Mus musculus Igll1 (Immunoglobulin lambda-like polypeptide 1)

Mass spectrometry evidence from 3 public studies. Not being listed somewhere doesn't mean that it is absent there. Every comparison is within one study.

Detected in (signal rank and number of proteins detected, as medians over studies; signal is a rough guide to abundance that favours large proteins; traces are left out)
- pre-B cells | no. 1300 of 3100 (1 study)
- bone marrow pro/pre-B cells | no. 2800 of 4200 (1 study)
- hematopoietic progenitor cells | no. 3900 of 6600 (1 study)

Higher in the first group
- leukemia with heterozygous mutant IL7R vs control pro/pre-B cells [sorted CD45-intermediate B220-intermediate IgM-negative pro- and pre-B cell precursors from bone marrow of mice]: 2.6× (n=3)
- leukemia with homozygous mutant IL7R vs control pro/pre-B cells [sorted CD45-intermediate B220-intermediate IgM-negative pro- and pre-B cell precursors from bone marrow of mice]: 3.6× (n=3)